Cavia porcellus SCAMP3 Secretory carrier-associated membrane protein

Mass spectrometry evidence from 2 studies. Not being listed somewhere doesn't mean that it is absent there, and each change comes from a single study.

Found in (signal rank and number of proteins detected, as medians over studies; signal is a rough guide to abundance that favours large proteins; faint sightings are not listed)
sclera	rank 2500 of 6100 (1 study)
retina	rank 2600 of 6600 (1 study)
choroid	rank 3100 of 6700 (1 study)

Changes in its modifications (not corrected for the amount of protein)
S78 phosphorylation (XP_003475427.1): aortic constriction plus isoproterenol heart failure vs sham control — left ventricle free wall of guinea pig hearts — 1.4× higher (n=4)